**RAP1GDS1 – Rap1 GTPase-GDP dissociation stimulator 1, Bos taurus**

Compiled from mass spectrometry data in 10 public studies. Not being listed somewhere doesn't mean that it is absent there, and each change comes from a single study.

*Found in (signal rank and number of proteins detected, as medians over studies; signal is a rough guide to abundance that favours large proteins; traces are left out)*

• arcuate nucleus [#430 of 4300 (1 study)]
• vitreous humor [#310 of 1200 (1 study)]
• cerebral cortex [#380 of 1200 (1 study)]
• testis [#1100 of 4400 (1 study)]
• submandibular gland [#960 of 3100 (1 study)]
• MDBK cells [#1000 of 3100 (1 study)]
• MDBK cells (Bos taurus with Caprine alphaherpesvirus 1) [#1100 of 3100 (1 study)]
• granulosa cells [#1200 of 4100 (1 study)]
• anterior pituitary [#1800 of 3800 (1 study)]
• kidney [#2500 of 5200 (1 study)]

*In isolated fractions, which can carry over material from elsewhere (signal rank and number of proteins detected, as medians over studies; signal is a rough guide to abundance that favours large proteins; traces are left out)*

• vitreous humor, extracellular vesicles [#100 of 970 (1 study)]

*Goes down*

• heat inactivation after EV depletion vs heat inactivation before EV depletion [small extracellular vesicles isolated by ultracentrifugation from foetal bovine serum]: 1.7-fold (n=3)